Uncharacterized HTH-type transcriptional regulator YdgJ (ydgJ), Bacillus subtilis [P96708]

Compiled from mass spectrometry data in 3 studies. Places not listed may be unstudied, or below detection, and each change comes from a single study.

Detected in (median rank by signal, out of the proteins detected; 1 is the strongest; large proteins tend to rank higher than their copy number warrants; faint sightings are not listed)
  cultured cells | rank 1200 of 1700 (1 study)

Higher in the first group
  Bacillus subtilis PY79 cells with clean deletion of rsbRA-rsbS and all other stressosome components | 3% ethanol (60 min) vs untreated, in stressosome deletion strain | 2.3x (n=3)
  Bacillus subtilis PY79 cells with stop codons in rsbRA and rsbS and deletion of other stressosome components | 3% ethanol (60 min) vs untreated, in rsbRA/rsbS stop-codon strain | 2.4x (n=3)
  Bacillus subtilis cultures grown in LB medium at 37 °C | 15 min at 54 °C vs before heat shock, wild type | 3.6x (n=3)